PRRC2C, Proline rich coiled-coil 2C, Equus caballus

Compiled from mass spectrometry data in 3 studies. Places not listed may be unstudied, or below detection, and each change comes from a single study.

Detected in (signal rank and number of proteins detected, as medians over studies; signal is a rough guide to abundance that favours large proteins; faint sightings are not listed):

myofibroblasts: rank 1200 of 3200 (1 study)
left ventricle: rank 2100 of 4500 (1 study)
right atrium: rank 2200 of 4800 (1 study)
right ventricle: rank 2200 of 4600 (1 study)
left atrium: rank 2200 of 4500 (1 study)
superficial digital flexor tendon: rank 2400 of 4600 (1 study)
deep digital flexor tendon: rank 2400 of 3900 (1 study)
common digital extensor tendon: rank 2500 of 3800 (1 study)